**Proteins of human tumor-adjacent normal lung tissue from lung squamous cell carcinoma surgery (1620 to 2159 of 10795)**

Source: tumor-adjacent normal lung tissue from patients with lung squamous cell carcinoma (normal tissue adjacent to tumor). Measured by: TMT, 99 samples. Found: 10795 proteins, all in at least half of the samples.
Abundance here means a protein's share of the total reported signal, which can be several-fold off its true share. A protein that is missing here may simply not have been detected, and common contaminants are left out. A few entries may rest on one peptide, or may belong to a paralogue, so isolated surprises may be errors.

| rank | gene name | amount (%) | detected in |
| --- | --- | --- | --- |
| 1620 | EIF6 | 0.012 | 99/99 |
| 1621 | FKBP15 | 0.012 | 99/99 |
| 1622 | CCDC9 | 0.012 | 99/99 |
| 1623 | CFD | 0.012 | 99/99 |
| 1624 | SPCS3 | 0.012 | 99/99 |
| 1625 | MOGS | 0.012 | 99/99 |
| 1626 | ARHGEF7 | 0.012 | 99/99 |
| 1627 | LAMTOR3 | 0.012 | 99/99 |
| 1628 | ACSL3 | 0.012 | 99/99 |
| 1629 | PLEK | 0.012 | 99/99 |
| 1630 | THUMPD1 | 0.012 | 99/99 |
| 1631 | ARMT1 | 0.012 | 99/99 |
| 1632 | DLAT | 0.012 | 99/99 |
| 1633 | LAMTOR2 | 0.012 | 99/99 |
| 1634 | ABCF1 | 0.012 | 99/99 |
| 1635 | PCK2 | 0.012 | 99/99 |
| 1636 | SON | 0.012 | 99/99 |
| 1637 | IMUP | 0.012 | 99/99 |
| 1638 | GMPPB | 0.012 | 99/99 |
| 1639 | CDH5 | 0.012 | 99/99 |
| 1640 | LSM4 | 0.012 | 99/99 |
| 1641 | NIF3L1 | 0.012 | 99/99 |
| 1642 | SNRPA1 | 0.012 | 99/99 |
| 1643 | BCAT2 | 0.012 | 99/99 |
| 1644 | NNT | 0.012 | 99/99 |
| 1645 | LIMD1 | 0.012 | 99/99 |
| 1646 | UBA5 | 0.012 | 99/99 |
| 1647 | MFAP5 | 0.012 | 99/99 |
| 1648 | ADISSP | 0.012 | 99/99 |
| 1649 | RAB35 | 0.012 | 99/99 |
| 1650 | MLEC | 0.012 | 99/99 |
| 1651 | TWF1 | 0.012 | 99/99 |
| 1652 | HMGCL | 0.012 | 99/99 |
| 1653 | SEC24D | 0.012 | 99/99 |
| 1654 | DTNA | 0.012 | 99/99 |
| 1655 | HDAC1 | 0.012 | 99/99 |
| 1656 | RCSD1 | 0.012 | 99/99 |
| 1657 | IARS1 | 0.012 | 99/99 |
| 1658 | HLA-C | 0.012 | 99/99 |
| 1659 | UBAP2L | 0.012 | 99/99 |
| 1660 | UACA | 0.012 | 99/99 |
| 1661 | ATP6V0D1 | 0.012 | 99/99 |
| 1662 | MAP1B | 0.012 | 99/99 |
| 1663 | PTPN1 | 0.012 | 99/99 |
| 1664 | RMDN3 | 0.012 | 99/99 |
| 1665 | LRPPRC | 0.012 | 99/99 |
| 1666 | AFDN | 0.012 | 99/99 |
| 1667 | CPA3 | 0.012 | 99/99 |
| 1668 | HYI | 0.012 | 99/99 |
| 1669 | EI24 | 0.012 | 99/99 |
| 1670 | LARS1 | 0.012 | 99/99 |
| 1671 | PKP1 | 0.012 | 99/99 |
| 1672 | MARS1 | 0.012 | 99/99 |
| 1673 | CSK | 0.012 | 99/99 |
| 1674 | TOMM22 | 0.012 | 99/99 |
| 1675 | PLVAP | 0.012 | 99/99 |
| 1676 | UBA7 | 0.012 | 99/99 |
| 1677 | PALS2 | 0.012 | 99/99 |
| 1678 | RFC1 | 0.012 | 99/99 |
| 1679 | ACSS2 | 0.012 | 99/99 |
| 1680 | RTCA | 0.012 | 99/99 |
| 1681 | CD63 | 0.012 | 99/99 |
| 1682 | UPF1 | 0.012 | 99/99 |
| 1683 | SRP72 | 0.012 | 99/99 |
| 1684 | ACP1 | 0.012 | 99/99 |
| 1685 | PFAS | 0.012 | 99/99 |
| 1686 | SNRPB2 | 0.012 | 99/99 |
| 1687 | P4HA1 | 0.012 | 99/99 |
| 1688 | STT3A | 0.012 | 99/99 |
| 1689 | MRTO4 | 0.012 | 99/99 |
| 1690 | NME3 | 0.012 | 99/99 |
| 1691 | TAP1 | 0.012 | 99/99 |
| 1692 | BAG2 | 0.012 | 99/99 |
| 1693 | EPS15 | 0.012 | 99/99 |
| 1694 | IAH1 | 0.012 | 99/99 |
| 1695 | RCN3 | 0.012 | 99/99 |
| 1696 | VWA5A | 0.012 | 99/99 |
| 1697 | ADSS2 | 0.012 | 99/99 |
| 1698 | CYFIP1 | 0.012 | 99/99 |
| 1699 | TSG101 | 0.012 | 99/99 |
| 1700 | CMBL | 0.012 | 99/99 |
| 1701 | KATNAL1 | 0.012 | 99/99 |
| 1702 | MSTO1 | 0.012 | 99/99 |
| 1703 | BSG | 0.012 | 99/99 |
| 1704 | NDUFAB1 | 0.012 | 99/99 |
| 1705 | SORD | 0.012 | 99/99 |
| 1706 | PLXDC2 | 0.012 | 99/99 |
| 1707 | RABGAP1 | 0.012 | 99/99 |
| 1708 | COL4A2 | 0.012 | 99/99 |
| 1709 | S100P | 0.012 | 99/99 |
| 1710 | ERO1A | 0.012 | 99/99 |
| 1711 | PNPO | 0.012 | 99/99 |
| 1712 | SMU1 | 0.012 | 99/99 |
| 1713 | NDUFV2 | 0.012 | 99/99 |
| 1714 | FBN1 | 0.012 | 99/99 |
| 1715 | HTATSF1 | 0.012 | 99/99 |
| 1716 | ZRANB2 | 0.012 | 99/99 |
| 1717 | CMA1 | 0.012 | 99/99 |
| 1718 | HSPA12B | 0.012 | 99/99 |
| 1719 | NMT1 | 0.012 | 99/99 |
| 1720 | TPPP | 0.012 | 99/99 |
| 1721 | ETHE1 | 0.012 | 99/99 |
| 1722 | PPP3CA | 0.012 | 99/99 |
| 1723 | IPO7 | 0.012 | 99/99 |
| 1724 | PGRMC1 | 0.012 | 99/99 |
| 1725 | ARFGAP3 | 0.011 | 99/99 |
| 1726 | CYC1 | 0.011 | 99/99 |
| 1727 | ANKRD11 | 0.011 | 99/99 |
| 1728 | ARHGAP18 | 0.011 | 99/99 |
| 1729 | CDH13 | 0.011 | 99/99 |
| 1730 | ZNF207 | 0.011 | 99/99 |
| 1731 | WBP2 | 0.011 | 99/99 |
| 1732 | GLA | 0.011 | 99/99 |
| 1733 | COBLL1 | 0.011 | 99/99 |
| 1734 | COL15A1 | 0.011 | 99/99 |
| 1735 | CTSS | 0.011 | 99/99 |
| 1736 | ARHGEF6 | 0.011 | 99/99 |
| 1737 | CTBP1 | 0.011 | 99/99 |
| 1738 | HDAC2 | 0.011 | 99/99 |
| 1739 | IL18 | 0.011 | 99/99 |
| 1740 | TOMM70 | 0.011 | 99/99 |
| 1741 | SEPTIN8 | 0.011 | 99/99 |
| 1742 | SUN2 | 0.011 | 99/99 |
| 1743 | PRKCA | 0.011 | 99/99 |
| 1744 | COLGALT1 | 0.011 | 99/99 |
| 1745 | GLUL | 0.011 | 99/99 |
| 1746 | GSS | 0.011 | 99/99 |
| 1747 | IQGAP2 | 0.011 | 99/99 |
| 1748 | JPT1 | 0.011 | 99/99 |
| 1749 | LHPP | 0.011 | 99/99 |
| 1750 | RPL36 | 0.011 | 99/99 |
| 1751 | RANBP3 | 0.011 | 99/99 |
| 1752 | NIT1 | 0.011 | 99/99 |
| 1753 | TIMM10 | 0.011 | 99/99 |
| 1754 | SEC61A1 | 0.011 | 99/99 |
| 1755 | FMOD | 0.011 | 99/99 |
| 1756 | SHTN1 | 0.011 | 99/99 |
| 1757 | PITPNB | 0.011 | 99/99 |
| 1758 | TOP1 | 0.011 | 99/99 |
| 1759 | SAR1B | 0.011 | 99/99 |
| 1760 | NUP93 | 0.011 | 99/99 |
| 1761 | RAP1A | 0.011 | 99/99 |
| 1762 | DNAJB11 | 0.011 | 99/99 |
| 1763 | CGN | 0.011 | 99/99 |
| 1764 | COMMD2 | 0.011 | 99/99 |
| 1765 | SRSF5 | 0.011 | 99/99 |
| 1766 | PADI4 | 0.011 | 99/99 |
| 1767 | SNRPF | 0.011 | 99/99 |
| 1768 | NBEAL2 | 0.011 | 99/99 |
| 1769 | COPS5 | 0.011 | 99/99 |
| 1770 | ARGLU1 | 0.011 | 99/99 |
| 1771 | AP3B1 | 0.011 | 99/99 |
| 1772 | CLIC6 | 0.011 | 99/99 |
| 1773 | PFDN2 | 0.011 | 99/99 |
| 1774 | CRYL1 | 0.011 | 99/99 |
| 1775 | MX1 | 0.011 | 99/99 |
| 1776 | RBBP7 | 0.011 | 99/99 |
| 1777 | TAOK3 | 0.011 | 99/99 |
| 1778 | EPB41L3 | 0.011 | 99/99 |
| 1779 | XRN2 | 0.011 | 99/99 |
| 1780 | HUWE1 | 0.011 | 99/99 |
| 1781 | SF3B5 | 0.011 | 99/99 |
| 1782 | RBM10 | 0.011 | 99/99 |
| 1783 | TCEA1 | 0.011 | 99/99 |
| 1784 | ABLIM2 | 0.011 | 99/99 |
| 1785 | PDCD10 | 0.011 | 99/99 |
| 1786 | WWC3 | 0.011 | 99/99 |
| 1787 | PRX | 0.011 | 99/99 |
| 1788 | SERPINA4 | 0.011 | 99/99 |
| 1789 | PRMT1 | 0.011 | 99/99 |
| 1790 | TRAPPC3 | 0.011 | 99/99 |
| 1791 | IQSEC2 | 0.011 | 99/99 |
| 1792 | PPCS | 0.011 | 99/99 |
| 1793 | EIF5B | 0.011 | 99/99 |
| 1794 | LIPA | 0.011 | 99/99 |
| 1795 | FUBP3 | 0.011 | 99/99 |
| 1796 | DOCK11 | 0.011 | 99/99 |
| 1797 | AGL | 0.011 | 99/99 |
| 1798 | ZNRD2 | 0.011 | 99/99 |
| 1799 | SNX9 | 0.011 | 99/99 |
| 1800 | MSRA | 0.011 | 99/99 |
| 1801 | RBM25 | 0.011 | 99/99 |
| 1802 | CERT1 | 0.011 | 99/99 |
| 1803 | ADPRS | 0.011 | 99/99 |
| 1804 | MTA1 | 0.011 | 99/99 |
| 1805 | LUC7L3 | 0.011 | 99/99 |
| 1806 | FKBP5 | 0.011 | 99/99 |
| 1807 | CUL3 | 0.011 | 99/99 |
| 1808 | HBZ | 0.011 | 99/99 |
| 1809 | ATP6V1H | 0.011 | 99/99 |
| 1810 | SHANK2 | 0.011 | 99/99 |
| 1811 | GBP2 | 0.011 | 99/99 |
| 1812 | CDIPT | 0.011 | 99/99 |
| 1813 | RNPS1 | 0.011 | 99/99 |
| 1814 | ERLIN2 | 0.011 | 99/99 |
| 1815 | FOLR1 | 0.011 | 99/99 |
| 1816 | AUH | 0.011 | 99/99 |
| 1817 | ITPA | 0.011 | 99/99 |
| 1818 | CYBA | 0.011 | 99/99 |
| 1819 | TNS3 | 0.011 | 99/99 |
| 1820 | AKAP9 | 0.011 | 99/99 |
| 1821 | SNCG | 0.011 | 99/99 |
| 1822 | FNBP1 | 0.011 | 99/99 |
| 1823 | PRCP | 0.011 | 99/99 |
| 1824 | SEC61B | 0.011 | 99/99 |
| 1825 | TNPO1 | 0.011 | 99/99 |
| 1826 | KALRN | 0.011 | 99/99 |
| 1827 | RETN | 0.011 | 99/99 |
| 1828 | DDRGK1 | 0.011 | 99/99 |
| 1829 | BIN1 | 0.011 | 99/99 |
| 1830 | PITHD1 | 0.011 | 99/99 |
| 1831 | MCAM | 0.011 | 99/99 |
| 1832 | PBDC1 | 0.011 | 99/99 |
| 1833 | STAT6 | 0.011 | 99/99 |
| 1834 | RPA1 | 0.011 | 99/99 |
| 1835 | SEPTIN6 | 0.011 | 99/99 |
| 1836 | ILVBL | 0.011 | 99/99 |
| 1837 | TXLNA | 0.011 | 99/99 |
| 1838 | AGFG1 | 0.011 | 99/99 |
| 1839 | GPRIN3 | 0.011 | 99/99 |
| 1840 | PABPC4 | 0.011 | 99/99 |
| 1841 | SUMF2 | 0.011 | 99/99 |
| 1842 | EHMT2 | 0.011 | 99/99 |
| 1843 | TLN2 | 0.011 | 99/99 |
| 1844 | ARHGEF1 | 0.011 | 99/99 |
| 1845 | STT3B | 0.011 | 99/99 |
| 1846 | NDRG2 | 0.011 | 99/99 |
| 1847 | PGK2 | 0.011 | 99/99 |
| 1848 | UBR4 | 0.011 | 99/99 |
| 1849 | TRIP10 | 0.011 | 99/99 |
| 1850 | MGP | 0.011 | 99/99 |
| 1851 | DMTN | 0.011 | 99/99 |
| 1852 | PRMT5 | 0.011 | 99/99 |
| 1853 | ACSL4 | 0.011 | 99/99 |
| 1854 | CCAR1 | 0.011 | 99/99 |
| 1855 | STXBP3 | 0.011 | 99/99 |
| 1856 | RNASE1 | 0.011 | 99/99 |
| 1857 | RASA2 | 0.011 | 99/99 |
| 1858 | ABCE1 | 0.011 | 99/99 |
| 1859 | SLC34A2 | 0.011 | 99/99 |
| 1860 | AKR1C2 | 0.011 | 99/99 |
| 1861 | CBX5 | 0.011 | 99/99 |
| 1862 | SDCBP | 0.01 | 99/99 |
| 1863 | MPP1 | 0.01 | 99/99 |
| 1864 | GGH | 0.01 | 99/99 |
| 1865 | ACAP2 | 0.01 | 99/99 |
| 1866 | THY1 | 0.01 | 99/99 |
| 1867 | UBR1 | 0.01 | 99/99 |
| 1868 | UBTF | 0.01 | 99/99 |
| 1869 | SFTPD | 0.01 | 99/99 |
| 1870 | N4BP3 | 0.01 | 99/99 |
| 1871 | ABCB8 | 0.01 | 99/99 |
| 1872 | SH3GLB2 | 0.01 | 99/99 |
| 1873 | PSPC1 | 0.01 | 99/99 |
| 1874 | BTF3 | 0.01 | 99/99 |
| 1875 | VPS25 | 0.01 | 99/99 |
| 1876 | MAN1A2 | 0.01 | 99/99 |
| 1877 | FAU | 0.01 | 99/99 |
| 1878 | HINT2 | 0.01 | 99/99 |
| 1879 | SHMT2 | 0.01 | 99/99 |
| 1880 | EIF2S3 | 0.01 | 99/99 |
| 1881 | AAMDC | 0.01 | 99/99 |
| 1882 | MYO1F | 0.01 | 99/99 |
| 1883 | RELA | 0.01 | 99/99 |
| 1884 | NUMB | 0.01 | 99/99 |
| 1885 | ISOC1 | 0.01 | 99/99 |
| 1886 | TM9SF2 | 0.01 | 99/99 |
| 1887 | OXCT1 | 0.01 | 99/99 |
| 1888 | OSBP | 0.01 | 99/99 |
| 1889 | PLAC9 | 0.01 | 99/99 |
| 1890 | DDI2 | 0.01 | 99/99 |
| 1891 | GUK1 | 0.01 | 99/99 |
| 1892 | NDUFS1 | 0.01 | 99/99 |
| 1893 | SCAMP2 | 0.01 | 99/99 |
| 1894 | GTF2I | 0.01 | 99/99 |
| 1895 | DEF6 | 0.01 | 99/99 |
| 1896 | COX6A1 | 0.01 | 99/99 |
| 1897 | IGF2R | 0.01 | 99/99 |
| 1898 | EMILIN1 | 0.01 | 99/99 |
| 1899 | RENBP | 0.01 | 99/99 |
| 1900 | FHOD1 | 0.01 | 99/99 |
| 1901 | SH3KBP1 | 0.01 | 99/99 |
| 1902 | SCRN2 | 0.01 | 99/99 |
| 1903 | EXOC8 | 0.01 | 99/99 |
| 1904 | GMDS | 0.01 | 99/99 |
| 1905 | YAP1 | 0.01 | 99/99 |
| 1906 | ARAP1 | 0.01 | 99/99 |
| 1907 | PDXDC1 | 0.01 | 99/99 |
| 1908 | IGHV4-28 | 0.01 | 99/99 |
| 1909 | LSM14A | 0.01 | 99/99 |
| 1910 | CPSF7 | 0.01 | 99/99 |
| 1911 | RAB21 | 0.01 | 99/99 |
| 1912 | FN3K | 0.01 | 99/99 |
| 1913 | TMEM43 | 0.01 | 99/99 |
| 1914 | CCN5 | 0.01 | 99/99 |
| 1915 | HSBP1 | 0.01 | 99/99 |
| 1916 | RP2 | 0.01 | 99/99 |
| 1917 | DFFA | 0.01 | 99/99 |
| 1918 | RPS10 | 0.01 | 99/99 |
| 1919 | PRG3 | 0.01 | 99/99 |
| 1920 | WIPF1 | 0.0099 | 99/99 |
| 1921 | SVIL | 0.0099 | 99/99 |
| 1922 | GNS | 0.0099 | 99/99 |
| 1923 | CCS | 0.0099 | 99/99 |
| 1924 | RFC4 | 0.0099 | 99/99 |
| 1925 | UCHL3 | 0.0099 | 99/99 |
| 1926 | YKT6 | 0.0099 | 99/99 |
| 1927 | COPZ1 | 0.0099 | 99/99 |
| 1928 | MAN2B1 | 0.0099 | 99/99 |
| 1929 | CD46 | 0.0099 | 99/99 |
| 1930 | DDX39A | 0.0099 | 99/99 |
| 1931 | RBX1 | 0.0099 | 99/99 |
| 1932 | PPP2R2A | 0.0099 | 99/99 |
| 1933 | SERPINB5 | 0.0099 | 99/99 |
| 1934 | PEF1 | 0.0099 | 99/99 |
| 1935 | EXOC7 | 0.0098 | 99/99 |
| 1936 | COX7A2 | 0.0098 | 99/99 |
| 1937 | HMBS | 0.0098 | 99/99 |
| 1938 | PON2 | 0.0098 | 99/99 |
| 1939 | TRIR | 0.0098 | 99/99 |
| 1940 | MTARC2 | 0.0098 | 99/99 |
| 1941 | IGLV1-51 | 0.0098 | 99/99 |
| 1942 | SEPTIN10 | 0.0098 | 99/99 |
| 1943 | MECP2 | 0.0098 | 99/99 |
| 1944 | MXRA7 | 0.0098 | 99/99 |
| 1945 | GLUD1 | 0.0098 | 99/99 |
| 1946 | SQSTM1 | 0.0097 | 99/99 |
| 1947 | FARSA | 0.0097 | 99/99 |
| 1948 | DPY30 | 0.0097 | 99/99 |
| 1949 | SEC16A | 0.0097 | 99/99 |
| 1950 | LSM2 | 0.0097 | 99/99 |
| 1951 | SLC3A2 | 0.0097 | 99/99 |
| 1952 | MYO18A | 0.0097 | 99/99 |
| 1953 | SPAG9 | 0.0097 | 99/99 |
| 1954 | CARS1 | 0.0097 | 99/99 |
| 1955 | COASY | 0.0096 | 99/99 |
| 1956 | FNTA | 0.0096 | 99/99 |
| 1957 | PPP6R1 | 0.0096 | 99/99 |
| 1958 | APP | 0.0096 | 99/99 |
| 1959 | IDH3B | 0.0096 | 99/99 |
| 1960 | KYNU | 0.0096 | 99/99 |
| 1961 | TIMP1 | 0.0096 | 99/99 |
| 1962 | DHRS4 | 0.0096 | 99/99 |
| 1963 | ADH7 | 0.0096 | 99/99 |
| 1964 | SNRNP40 | 0.0096 | 99/99 |
| 1965 | SEC24C | 0.0096 | 99/99 |
| 1966 | CYP2U1 | 0.0096 | 95/99 |
| 1967 | PPP1R18 | 0.0096 | 99/99 |
| 1968 | EPS8L2 | 0.0096 | 99/99 |
| 1969 | DIAPH2 | 0.0096 | 99/99 |
| 1970 | IFIT3 | 0.0096 | 99/99 |
| 1971 | MUC1 | 0.0096 | 99/99 |
| 1972 | SLTM | 0.0096 | 99/99 |
| 1973 | SP100 | 0.0096 | 99/99 |
| 1974 | LBR | 0.0096 | 99/99 |
| 1975 | UEVLD | 0.0095 | 99/99 |
| 1976 | PRKAA1 | 0.0095 | 99/99 |
| 1977 | ZC3H15 | 0.0095 | 99/99 |
| 1978 | DAG1 | 0.0095 | 99/99 |
| 1979 | EXOSC10 | 0.0095 | 99/99 |
| 1980 | MON2 | 0.0095 | 99/99 |
| 1981 | RPA3 | 0.0095 | 99/99 |
| 1982 | MMP2 | 0.0095 | 99/99 |
| 1983 | EPB41L1 | 0.0095 | 99/99 |
| 1984 | PRKCD | 0.0095 | 99/99 |
| 1985 | ZC3H4 | 0.0095 | 99/99 |
| 1986 | SSRP1 | 0.0095 | 99/99 |
| 1987 | CPT2 | 0.0095 | 99/99 |
| 1988 | NEK7 | 0.0094 | 99/99 |
| 1989 | RAB25 | 0.0094 | 99/99 |
| 1990 | SBSPON | 0.0094 | 99/99 |
| 1991 | SSR1 | 0.0094 | 99/99 |
| 1992 | PRPS1 | 0.0094 | 99/99 |
| 1993 | TMA7 | 0.0094 | 99/99 |
| 1994 | SPR | 0.0094 | 99/99 |
| 1995 | QSOX1 | 0.0094 | 99/99 |
| 1996 | UBE2Z | 0.0094 | 99/99 |
| 1997 | FKBP9 | 0.0094 | 99/99 |
| 1998 | EPS15L1 | 0.0094 | 99/99 |
| 1999 | PPIF | 0.0094 | 99/99 |
| 2000 | FCER1G | 0.0094 | 99/99 |
| 2001 | BAX | 0.0094 | 99/99 |
| 2002 | C2 | 0.0094 | 99/99 |
| 2003 | RAB5B | 0.0094 | 99/99 |
| 2004 | SULT1A1 | 0.0094 | 99/99 |
| 2005 | COL12A1 | 0.0094 | 99/99 |
| 2006 | NOVA2 | 0.0094 | 99/99 |
| 2007 | UBLCP1 | 0.0094 | 99/99 |
| 2008 | PPIG | 0.0094 | 99/99 |
| 2009 | CNPY2 | 0.0094 | 99/99 |
| 2010 | RMDN1 | 0.0093 | 99/99 |
| 2011 | PTGIS | 0.0093 | 99/99 |
| 2012 | FAT1 | 0.0093 | 99/99 |
| 2013 | REXO2 | 0.0093 | 99/99 |
| 2014 | RBBP9 | 0.0093 | 99/99 |
| 2015 | AHCYL1 | 0.0093 | 99/99 |
| 2016 | DOCK6 | 0.0093 | 99/99 |
| 2017 | PAPSS1 | 0.0093 | 99/99 |
| 2018 | ARFGAP2 | 0.0093 | 99/99 |
| 2019 | IGKV3D-20 | 0.0093 | 99/99 |
| 2020 | HMGB3 | 0.0093 | 99/99 |
| 2021 | HTATIP2 | 0.0093 | 99/99 |
| 2022 | QNG1 | 0.0092 | 99/99 |
| 2023 | SLFN5 | 0.0092 | 99/99 |
| 2024 | CORO2A | 0.0092 | 99/99 |
| 2025 | GLRX3 | 0.0092 | 99/99 |
| 2026 | WDR82 | 0.0092 | 99/99 |
| 2027 | EXOC5 | 0.0092 | 99/99 |
| 2028 | CNRIP1 | 0.0092 | 99/99 |
| 2029 | CD93 | 0.0092 | 99/99 |
| 2030 | WDFY1 | 0.0092 | 99/99 |
| 2031 | SUMO3 | 0.0092 | 99/99 |
| 2032 | OAS3 | 0.0092 | 99/99 |
| 2033 | TM9SF3 | 0.0092 | 99/99 |
| 2034 | EIF2AK2 | 0.0092 | 99/99 |
| 2035 | NT5DC1 | 0.0092 | 99/99 |
| 2036 | CHMP1A | 0.0092 | 99/99 |
| 2037 | BOD1L1 | 0.0092 | 99/99 |
| 2038 | OCIAD1 | 0.0092 | 99/99 |
| 2039 | PDGFRB | 0.0092 | 99/99 |
| 2040 | ABCD3 | 0.0092 | 99/99 |
| 2041 | DTYMK | 0.0092 | 99/99 |
| 2042 | CPN2 | 0.0092 | 99/99 |
| 2043 | NDUFA8 | 0.0091 | 99/99 |
| 2044 | TRIP12 | 0.0091 | 99/99 |
| 2045 | PPID | 0.0091 | 99/99 |
| 2046 | CUTA | 0.0091 | 99/99 |
| 2047 | IL16 | 0.0091 | 99/99 |
| 2048 | PMM2 | 0.0091 | 99/99 |
| 2049 | FHL2 | 0.0091 | 99/99 |
| 2050 | METAP2 | 0.0091 | 99/99 |
| 2051 | NPTN | 0.0091 | 99/99 |
| 2052 | ZFC3H1 | 0.0091 | 99/99 |
| 2053 | ALDH5A1 | 0.0091 | 99/99 |
| 2054 | GPS1 | 0.0091 | 99/99 |
| 2055 | LAMP2 | 0.0091 | 99/99 |
| 2056 | CPPED1 | 0.0091 | 99/99 |
| 2057 | ACOT7 | 0.009 | 99/99 |
| 2058 | FCN3 | 0.009 | 99/99 |
| 2059 | ME2 | 0.009 | 99/99 |
| 2060 | TMED9 | 0.009 | 99/99 |
| 2061 | ANK3 | 0.009 | 99/99 |
| 2062 | HTRA1 | 0.009 | 99/99 |
| 2063 | RNF213 | 0.009 | 99/99 |
| 2064 | TCIRG1 | 0.009 | 99/99 |
| 2065 | OAS2 | 0.009 | 99/99 |
| 2066 | PLEKHA5 | 0.009 | 99/99 |
| 2067 | PRPS2 | 0.009 | 99/99 |
| 2068 | TIPRL | 0.0089 | 99/99 |
| 2069 | RPL36AL | 0.0089 | 99/99 |
| 2070 | SYNE1 | 0.0089 | 99/99 |
| 2071 | ITSN2 | 0.0089 | 99/99 |
| 2072 | RHOC | 0.0089 | 99/99 |
| 2073 | IDH3G | 0.0089 | 99/99 |
| 2074 | LONP1 | 0.0089 | 99/99 |
| 2075 | NUP54 | 0.0089 | 99/99 |
| 2076 | ACTL6A | 0.0089 | 99/99 |
| 2077 | AGPS | 0.0089 | 99/99 |
| 2078 | PLAA | 0.0089 | 99/99 |
| 2079 | SLIRP | 0.0089 | 99/99 |
| 2080 | TMED4 | 0.0089 | 99/99 |
| 2081 | LAMTOR5 | 0.0088 | 99/99 |
| 2082 | KIF13B | 0.0088 | 99/99 |
| 2083 | DNASE2 | 0.0088 | 99/99 |
| 2084 | ZFR | 0.0088 | 99/99 |
| 2085 | GLS | 0.0088 | 99/99 |
| 2086 | VTA1 | 0.0088 | 99/99 |
| 2087 | PMVK | 0.0088 | 99/99 |
| 2088 | PPP2R5A | 0.0088 | 99/99 |
| 2089 | PODN | 0.0088 | 99/99 |
| 2090 | SYNE2 | 0.0088 | 99/99 |
| 2091 | CYBRD1 | 0.0088 | 99/99 |
| 2092 | SDF2 | 0.0088 | 99/99 |
| 2093 | SSH3 | 0.0088 | 99/99 |
| 2094 | IFI35 | 0.0088 | 99/99 |
| 2095 | SRPRA | 0.0088 | 99/99 |
| 2096 | UMPS | 0.0088 | 99/99 |
| 2097 | NSUN2 | 0.0088 | 99/99 |
| 2098 | LACTB2 | 0.0088 | 99/99 |
| 2099 | LACTB | 0.0088 | 99/99 |
| 2100 | TCOF1 | 0.0088 | 99/99 |
| 2101 | SCCPDH | 0.0088 | 99/99 |
| 2102 | TEX10 | 0.0087 | 99/99 |
| 2103 | MARCKSL1 | 0.0087 | 99/99 |
| 2104 | HMGN3 | 0.0087 | 99/99 |
| 2105 | RAE1 | 0.0087 | 99/99 |
| 2106 | MXRA5 | 0.0087 | 99/99 |
| 2107 | NOLC1 | 0.0087 | 99/99 |
| 2108 | BPIFB1 | 0.0087 | 99/99 |
| 2109 | CDC5L | 0.0087 | 99/99 |
| 2110 | DSG2 | 0.0087 | 99/99 |
| 2111 | MGST1 | 0.0087 | 99/99 |
| 2112 | SERPINB10 | 0.0087 | 99/99 |
| 2113 | UBE2V2 | 0.0087 | 99/99 |
| 2114 | APIP | 0.0087 | 99/99 |
| 2115 | NCEH1 | 0.0086 | 99/99 |
| 2116 | RPS6KA1 | 0.0086 | 99/99 |
| 2117 | STOML2 | 0.0086 | 99/99 |
| 2118 | SCYL2 | 0.0086 | 99/99 |
| 2119 | SSH1 | 0.0086 | 99/99 |
| 2120 | SRRM2 | 0.0086 | 99/99 |
| 2121 | PARP4 | 0.0086 | 99/99 |
| 2122 | SRM | 0.0086 | 99/99 |
| 2123 | NFKB1 | 0.0086 | 99/99 |
| 2124 | KPNA4 | 0.0086 | 99/99 |
| 2125 | DMBT1 | 0.0086 | 99/99 |
| 2126 | LLGL2 | 0.0086 | 99/99 |
| 2127 | SLC25A4 | 0.0086 | 99/99 |
| 2128 | NHLRC2 | 0.0086 | 99/99 |
| 2129 | TFAM | 0.0086 | 99/99 |
| 2130 | RNF20 | 0.0085 | 99/99 |
| 2131 | SFXN3 | 0.0085 | 99/99 |
| 2132 | TMX1 | 0.0085 | 99/99 |
| 2133 | EHD3 | 0.0085 | 99/99 |
| 2134 | CCDC124 | 0.0085 | 99/99 |
| 2135 | TRIOBP | 0.0085 | 99/99 |
| 2136 | COL4A1 | 0.0085 | 99/99 |
| 2137 | ARPC1A | 0.0085 | 99/99 |
| 2138 | CYP27A1 | 0.0085 | 99/99 |
| 2139 | MRC2 | 0.0085 | 99/99 |
| 2140 | ABRACL | 0.0085 | 99/99 |
| 2141 | TMEM205 | 0.0085 | 99/99 |
| 2142 | HNRNPUL2 | 0.0085 | 99/99 |
| 2143 | CDA | 0.0085 | 99/99 |
| 2144 | NEK9 | 0.0085 | 99/99 |
| 2145 | SMARCA5 | 0.0085 | 99/99 |
| 2146 | MYBBP1A | 0.0085 | 99/99 |
| 2147 | ATP6V1D | 0.0085 | 99/99 |
| 2148 | TRMT11 | 0.0084 | 99/99 |
| 2149 | PLBD2 | 0.0084 | 99/99 |
| 2150 | ERGIC1 | 0.0084 | 99/99 |
| 2151 | SFXN1 | 0.0084 | 99/99 |
| 2152 | ACBD3 | 0.0084 | 99/99 |
| 2153 | RALB | 0.0084 | 99/99 |
| 2154 | LZTR1 | 0.0084 | 99/99 |
| 2155 | CNPY3 | 0.0084 | 99/99 |
| 2156 | JCAD | 0.0084 | 99/99 |
| 2157 | TMEM11 | 0.0084 | 99/99 |
| 2158 | ARL8B | 0.0084 | 99/99 |
| 2159 | ACTBL2 | 0.0083 | 99/99 |